Danio rerio Ral-A exchange factor RalGPS2 (ralgps2)

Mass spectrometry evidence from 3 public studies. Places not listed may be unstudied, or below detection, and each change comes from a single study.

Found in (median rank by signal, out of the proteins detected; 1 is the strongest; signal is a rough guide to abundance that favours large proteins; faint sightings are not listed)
atrium: #2700 of 5300 (1 study)
sperm: #2900 of 4700 (1 study)
ventricle: #3300 of 5000 (1 study)

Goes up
day 28 (late stationary phase) vs day 4 (early exponential phase) [zebrafish PAC2 embryonic cell line cultured cells]: 2.1× (n=3)
day 18 (early stationary phase) vs day 7 (mid-exponential phase) [zebrafish PAC2 embryonic cell line cultured cells]: 1.8× (n=3)